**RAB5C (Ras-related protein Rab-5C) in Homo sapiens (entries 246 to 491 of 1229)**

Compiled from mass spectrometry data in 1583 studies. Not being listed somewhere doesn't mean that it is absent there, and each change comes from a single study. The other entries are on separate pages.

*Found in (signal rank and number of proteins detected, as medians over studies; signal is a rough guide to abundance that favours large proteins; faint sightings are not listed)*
* HBLAK cells — rank 450 of 2400 (1 study)
* neuroepithelial stem cells — rank 520 of 3200 (1 study)
* MO3.13 cells — rank 450 of 2400 (2 studies, 420 to 480)
* LNCaP AI cells — rank 760 of 6700 (1 study)
* A549 cells — rank 720 of 6200 (32 studies, middle half 420 to 1000)
* glomerulus — rank 400 of 1800 (5 studies, 350 to 900)
* Ewing sarcoma xenograft tumors (Homo sapiens with Mus musculus) — rank 690 of 5600 (1 study)
* BJ-5ta cells — rank 740 of 6400 (1 study)
* urothelial tumor cells — rank 560 of 3700 (1 study)
* LUHMES cells — rank 640 of 4700 (2 studies, 570 to 700)
* BJ fibroblasts — rank 460 of 2500 (1 study)
* pancreatic tumor stroma — rank 410 of 1900 (1 study)
* carotid artery — rank 440 of 2200 (1 study)
* iPSC-derived midbrain dopaminergic neurons — rank 780 of 6800 (2 studies, 520 to 1000)
* peripheral blood AML blasts — rank 700 of 5500 (1 study)
* Huh-7 Lunet cells — rank 490 of 2700 (1 study)
* THP-1 cells (Homo sapiens with Mycobacterium marinum) — rank 520 of 3100 (1 study)
* small intestine epithelium — rank 280 of 890 (1 study)
* peripheral blood leukemia cells — rank 720 of 5600 (3 studies, 670 to 760)
* colon — rank 630 of 4300 (9 studies, middle half 460 to 810)
* HFFF-TERT fibroblasts (Homo sapiens with human cytomegalovirus) — rank 730 of 5800 (1 study)
* OV231 cells — rank 810 of 7200 (1 study)
* 92-1 cells — rank 520 of 2900 (1 study)
* U2OS cells — rank 660 of 4800 (20 studies, middle half 530 to 900)
* parietal cortex — rank 580 of 3700 (1 study)
* HEK293 cells — rank 700 of 5400 (49 studies, middle half 360 to 1000)
* MOLM-13 cells — rank 730 of 5800 (3 studies, 400 to 980)
* SH-SY5Y cells — rank 810 of 7100 (16 studies, middle half 580 to 1500)
* iPSC-derived skeletal muscle cells — rank 330 of 1200 (1 study)
* HL-60 cells — rank 650 of 4600 (6 studies, 270 to 930)
* MDA-MB-231 cells — rank 650 of 4600 (36 studies, middle half 540 to 850)
* temporal lobe — rank 590 of 3800 (1 study)
* oral squamous cell carcinoma — rank 650 of 4600 (1 study)
* BT12 cells — rank 470 of 2400 (1 study)
* ES-2 cells — rank 670 of 4800 (1 study)
* Huh7 cells (Homo sapiens with Poliovirus) — rank 410 of 1800 (1 study)
* CD4+ T cells — rank 700 of 5200 (4 studies, 660 to 970)
* LS174T cells — rank 670 of 4700 (2 studies, 450 to 880)
* iris — rank 510 of 2800 (1 study)
* A549 cells (Homo sapiens with Severe acute respiratory syndrome coronavirus 2) — rank 620 of 4100 (4 studies, 390 to 1800)
* sputum — rank 460 of 2200 (2 studies, 410 to 510)
* trophoblast stem cells — rank 710 of 5200 (2 studies, 700 to 720)
* THP-1 cells — rank 650 of 4400 (19 studies, middle half 320 to 840)
* glomeruli — rank 390 of 1600 (3 studies, 360 to 570)
* blood neutrophils — rank 580 of 3500 (10 studies, middle half 430 to 830)
* MRC-5 cells — rank 590 of 3500 (3 studies, 250 to 860)
* iPSC-derived neurons — rank 810 of 6800 (6 studies, 220 to 1500)
* epidermal keratinocytes — rank 540 of 2900 (3 studies, 240 to 1100)
* H292 cells — rank 410 of 1700 (1 study)
* urinary bladder — rank 670 of 4600 (1 study)
* Tig120 fibroblasts — rank 580 of 3500 (1 study)
* PL45 cells — rank 500 of 2500 (1 study)
* reticulocytes — rank 340 of 1200 (1 study)
* CHLA-266 cells — rank 520 of 2700 (1 study)
* adipose-derived stem cells — rank 550 of 3100 (1 study)
* bone marrow mesenchymal stem cells — rank 630 of 4000 (3 studies, 190 to 1400)
* paraganglioma — rank 590 of 3500 (1 study)
* breast tumor — rank 610 of 3700 (8 studies, middle half 520 to 700)
* SW620 cells — rank 710 of 5000 (6 studies, 280 to 1800)
* kidney — rank 540 of 3000 (9 studies, middle half 440 to 840)
* KGN cells — rank 640 of 4100 (3 studies, 590 to 790)
* low-grade serous ovarian carcinoma cell lines — rank 740 of 5500 (1 study)
* subplate — rank 290 of 830 (1 study)
* placental villi (Homo sapiens with Zika virus) — rank 580 of 3200 (1 study)
* cardiac fibroblasts — rank 570 of 3200 (2 studies, 470 to 680)
* monocytes — rank 550 of 2900 (4 studies, 230 to 700)
* epithelium overlying fibroblastic foci — rank 510 of 2500 (1 study)
* Huh7 cells (Homo sapiens with Zika virus) — rank 430 of 1800 (1 study)
* cerebellum — rank 620 of 3700 (5 studies, 350 to 1900)
* C-28/I2 cells — rank 630 of 3800 (1 study)
* SF188 cells — rank 540 of 2800 (1 study)
* striatum — rank 300 of 840 (1 study)
* ERα-CALUX cells — rank 710 of 4700 (1 study)
* MCF7 cells — rank 660 of 4100 (38 studies, middle half 440 to 930)
* mural thrombus — rank 430 of 1700 (1 study)
* iPSC-derived cortical neurons — rank 770 of 5500 (2 studies, 620 to 920)
* Ramos cells — rank 700 of 4500 (5 studies, 460 to 880)
* monocyte-derived dendritic cells — rank 480 of 2100 (1 study)
* colon organoids — rank 600 of 3300 (3 studies, 410 to 810)
* chronic lymphocytic leukemia cells — rank 640 of 3800 (3 studies, 440 to 1100)
* RERF-LC-KJ cells — rank 600 of 3300 (1 study)
* brown adipocytes — rank 580 of 3100 (1 study)
* Ishikawa cells — rank 760 of 5400 (2 studies, 720 to 810)
* NCI-H1975 cells — rank 780 of 5500 (2 studies, 480 to 1100)
* pancreatic β-like cell spheroids — rank 510 of 2400 (1 study)
* H460 cells — rank 730 of 4800 (2 studies, 630 to 830)
* NCI-H1650 cells — rank 610 of 3300 (1 study)
* subcutaneous adipose tissue — rank 590 of 3100 (4 studies, 240 to 1100)
* bone marrow mesenchymal progenitor cells — rank 620 of 3500 (1 study)
* trophectoderm stem cells — rank 580 of 3000 (1 study)
* dermis — rank 530 of 2500 (2 studies, 520 to 540)
* WM989-A6-G3 cells — rank 180 of 280 (1 study)
* differentiated neurons — rank 600 of 3200 (1 study)
* bone marrow stromal cells — rank 570 of 2800 (2 studies, 360 to 770)
* HFFF-TERT fibroblasts (Homo sapiens with Vaccinia virus) — rank 890 of 6900 (2 studies, 580 to 1200)
* occipital cortex — rank 660 of 3800 (1 study)
* cytotrophoblast progenitor cells — rank 580 of 2900 (1 study)
* HUVEC-CS cells — rank 820 of 5900 (1 study)
* OCI-AML2 cells — rank 780 of 5200 (2 studies, 450 to 1100)
* OVCAR-8 cells — rank 830 of 6000 (3 studies, 360 to 1700)
* SNU-387 cells — rank 850 of 6300 (2 studies, 780 to 930)
* entorhinal cortex — rank 740 of 4800 (1 study)
* granulosa cells — rank 680 of 4000 (4 studies, 270 to 940)
* colon cancer cells — rank 840 of 6100 (1 study)
* pancreatic cancer cells — rank 860 of 6300 (3 studies, 430 to 1600)
* kidney tubulointerstitium — rank 890 of 6800 (1 study)
* ARPE-19 cells — rank 880 of 6600 (2 studies)
* skeletal muscle organoids — rank 330 of 920 (1 study)
* SUP-T1 cells — rank 560 of 2700 (2 studies, 490 to 640)
* BE(2)-C cells — rank 800 of 5400 (2 studies, 670 to 930)
* HPAF-II cells — rank 570 of 2700 (3 studies, 310 to 910)
* colorectal tumor — rank 690 of 4000 (5 studies, 380 to 1500)
* ML-2 cells — rank 830 of 5800 (1 study)
* A549-ACE2 cells — rank 820 of 5700 (3 studies, 470 to 1900)
* SKM-1 cells — rank 850 of 6000 (1 study)
* KYSE-270 cells — rank 1000 of 8300 (1 study)
* NB1 cells — rank 1000 of 8300 (2 studies, 550 to 1500)
* NT2 cells — rank 860 of 6100 (2 studies, 820 to 900)
* metastatic pancreatic ductal adenocarcinoma tumor — rank 920 of 7000 (1 study)
* cardiac microtissue — rank 630 of 3300 (1 study)
* A549-ACE2 cells (Homo sapiens with Severe acute respiratory syndrome coronavirus 2) — rank 830 of 5700 (3 studies, 490 to 1900)
* bronchoalveolar lavage fluid — rank 630 of 3300 (2 studies, 88 to 1200)
* tumor-associated macrophages — rank 750 of 4700 (2 studies, 190 to 1300)
* HT-29 cells — rank 940 of 7100 (6 studies, 250 to 2300)
* honeycomb cyst airway — rank 660 of 3500 (1 study)
* BLM cells — rank 980 of 7700 (1 study)
* red blood cells — rank 320 of 800 (2 studies, 280 to 350)
* Expi293F cells — rank 650 of 3400 (1 study)
* skin — rank 630 of 3200 (12 studies, middle half 500 to 940)
* kidney organoids — rank 690 of 3800 (2 studies, 380 to 1000)
* UPMD2 cells — rank 630 of 3200 (1 study)
* craniopharyngioma — rank 680 of 3600 (1 study)
* tonsil — rank 680 of 3600 (2 studies, 500 to 850)
* frontal cortex — rank 670 of 3500 (6 studies, 260 to 2000)
* DLD-1 cells — rank 730 of 4200 (8 studies, middle half 680 to 820)
* trigeminal ganglion — rank 540 of 2300 (1 study)
* brain organoids (Homo sapiens with Oropouche virus) — rank 820 of 5200 (1 study)
* HFF-1 cells (Homo sapiens with Monkeypox virus) — rank 620 of 3000 (1 study)
* Huh7 xenograft tumor (Homo sapiens with Mus musculus) — rank 750 of 4400 (1 study)
* HBEC3-KT cells — rank 770 of 4600 (1 study)
* HEK293T cells — rank 820 of 5200 (47 studies, middle half 610 to 1200)
* HK-2 cells — rank 770 of 4600 (2 studies, 270 to 1300)
* alveoli — rank 430 of 1400 (1 study)
* pancreatic cancer cell lines — rank 680 of 3500 (1 study)
* cardiac organoids — rank 810 of 5000 (2 studies, 750 to 860)
* 2102Ep cells — rank 650 of 3200 (1 study)
* HAP1 cells — rank 960 of 7000 (10 studies, middle half 720 to 1200)
* Panc 10.05 cells — rank 850 of 5500 (1 study)
* small airway — rank 590 of 2600 (1 study)
* K562 cells — rank 880 of 5900 (24 studies, middle half 670 to 1500)
* HFFF-TERT fibroblasts — rank 950 of 6900 (2 studies, 670 to 1200)
* bone marrow mesenchymal stromal cells — rank 800 of 4800 (2 studies, 550 to 1000)
* bone marrow reticulocytes — rank 480 of 1700 (1 study)
* MDA-MB-468 cells — rank 860 of 5600 (5 studies, 760 to 2700)
* regulatory T cells — rank 640 of 3100 (1 study)
* SEM cells — rank 1000 of 8100 (1 study)
* oral squamous cell carcinoma tissue — rank 480 of 1700 (1 study)
* coronary artery endothelial cells — rank 730 of 3900 (4 studies, 420 to 1400)
* IGROV1 cells — rank 840 of 5200 (1 study)
* melanoma — rank 1000 of 7300 (3 studies, 400 to 1000)
* hTERT RPE-1 cells — rank 990 of 7100 (3 studies, 680 to 1000)
* pancreatic stroma — rank 530 of 2000 (1 study)
* SIG-M5 cells — rank 900 of 5800 (1 study)
* cerebral cortex — rank 800 of 4600 (6 studies, 350 to 1900)
* lung — rank 650 of 3100 (11 studies, middle half 580 to 810)
* lens — rank 370 of 980 (1 study)
* mesenchymal stem cells — rank 820 of 4800 (4 studies, 290 to 1300)
* kidney cortex — rank 660 of 3100 (3 studies, 490 to 720)
* LM3 cells — rank 860 of 5300 (1 study)
* MRC-5 cells (Homo sapiens with Simian adenovirus Y25 with Severe acute respiratory syndrome coronavirus 2) — rank 910 of 5900 (1 study)
* leukocytes — rank 350 of 880 (1 study)
* neuroblastoma cells — rank 570 of 2300 (2 studies, 250 to 900)
* ileum — rank 710 of 3500 (1 study)
* C3A cells — rank 700 of 3400 (1 study)
* Jurkat cells — rank 920 of 5900 (18 studies, middle half 690 to 1200)
* MDA-MB-435 cells — rank 540 of 2000 (1 study)
* semen — rank 420 of 1300 (2 studies, 350 to 500)
* T cells — rank 740 of 3700 (7 studies, 280 to 1100)
* brainstem organoids — rank 660 of 3000 (1 study)
* blood platelets — rank 610 of 2600 (4 studies, 250 to 720)
* imBMEP-A cells — rank 720 of 3500 (1 study)
* spleen — rank 690 of 3200 (1 study)
* KARPAS-45 cells — rank 700 of 3400 (1 study)
* naive B cells — rank 700 of 3300 (2 studies, 420 to 970)
* cerebellar cortex — rank 410 of 1100 (2 studies, 380 to 430)
* HGEK-16 gingival keratinocytes — rank 670 of 3100 (1 study)
* endothelial cells — rank 800 of 4300 (1 study)
* HGEK-16 gingival keratinocytes (Homo sapiens with Aggregatibacter aphrophilus with Aggregatibacter actinomycetemcomitans) — rank 700 of 3300 (1 study)
* naive pluripotent stem cells — rank 800 of 4300 (1 study)
* pancreas — rank 730 of 3600 (6 studies, 480 to 1900)
* MCF7-TR cells — rank 440 of 1300 (1 study)
* hepatocyte spheroids — rank 690 of 3200 (3 studies, 520 to 940)
* RPTEC/TERT1 cells — rank 780 of 4000 (1 study)
* anterior lens capsule — rank 910 of 5500 (1 study)
* H1299 cells — rank 1000 of 7300 (3 studies, 640 to 2400)
* H226 cells — rank 690 of 3100 (1 study)
* WPMY-1 cells — rank 680 of 3100 (1 study)
* sural nerve — rank 380 of 920 (1 study)
* iPSC-derived cardiac cells — rank 1000 of 6800 (1 study)
* lateral ganglionic eminence — rank 340 of 770 (1 study)
* sonicate fluid — rank 530 of 1900 (2 studies, 400 to 670)
* HGEK-16 gingival keratinocytes (Homo sapiens with Aggregatibacter actinomycetemcomitans) — rank 710 of 3300 (1 study)
* liver — rank 850 of 4700 (20 studies, middle half 720 to 1100)
* T2 cells — rank 860 of 4700 (1 study)
* OMM2.3 cells — rank 720 of 3300 (1 study)
* T-ALL cells — rank 1100 of 7500 (1 study)
* LOUCY cells — rank 760 of 3600 (1 study)
* HGEK-16 gingival keratinocytes (Homo sapiens with Aggregatibacter aphrophilus) — rank 720 of 3300 (1 study)
* metastatic tumor — rank 570 of 2100 (1 study)
* VM-Cub-1 cells — rank 620 of 2400 (1 study)
* RKO cells — rank 910 of 5200 (9 studies, middle half 760 to 1500)
* UT-7 cells — rank 960 of 5900 (1 study)
* OPM-2 cells — rank 1100 of 8100 (1 study)
* Panc-1 cells — rank 970 of 5900 (7 studies, 600 to 1200)
* SQ20B cells — rank 720 of 3200 (1 study)
* SGBS preadipocytes — rank 650 of 2600 (1 study)
* U1 cells (Homo sapiens with Human immunodeficiency virus 1) — rank 1000 of 6400 (1 study)
* EOL-1 cells — rank 970 of 5900 (1 study)
* placental villi — rank 720 of 3200 (1 study)
* B cells — rank 680 of 2900 (3 studies, 360 to 3300)
* SW1990 cells — rank 1100 of 7000 (1 study)
* BT40 cells — rank 870 of 4600 (1 study)
* CD3+ T cells — rank 710 of 3100 (1 study)
* fibroblasts (Homo sapiens with human cytomegalovirus) — rank 1000 of 6600 (1 study)
* cortical plate — rank 650 of 2600 (1 study)
* DU145 cells — rank 1000 of 6200 (2 studies, 680 to 1300)
* PLB-985 cells — rank 990 of 5900 (1 study)
* exocrine pancreas parenchyma — rank 640 of 2500 (1 study)
* Hs 578T cells — rank 960 of 5600 (2 studies, 630 to 1300)
* WaGa cells (Homo sapiens with Merkel cell polyomavirus) — rank 830 of 4200 (1 study)
* HepAD38 cells — rank 860 of 4400 (1 study)
* SK-N-BE(2) cells (Homo sapiens with Human alphaherpesvirus 3) — rank 960 of 5600 (1 study)
* BT-474 cells — rank 990 of 5800 (4 studies, 600 to 1800)
* LN-229 cells — rank 700 of 2900 (1 study)
* 293T cells — rank 960 of 5400 (2 studies, 690 to 1200)
* carotid atherosclerotic plaque — rank 720 of 3000 (2 studies, 490 to 940)
* RPMI-8226 cells — rank 1000 of 6200 (2 studies, 420 to 1600)
* CFPAC-1 cells — rank 610 of 2200 (2 studies, 590 to 630)
* prostate — rank 660 of 2500 (3 studies, 340 to 860)
* cerebral organoids — rank 960 of 5400 (9 studies, middle half 610 to 1800)
* colon mucosa — rank 800 of 3700 (4 studies, 480 to 960)
* enteroids — rank 1000 of 6300 (1 study)
* HepaRG cells — rank 620 of 2200 (3 studies, 550 to 980)
* CA1 region of hippocampus — rank 960 of 5300 (1 study)
* CD8+ T cells — rank 640 of 2400 (4 studies, 440 to 740)
* amniotic fluid cells — rank 620 of 2200 (2 studies, 360 to 880)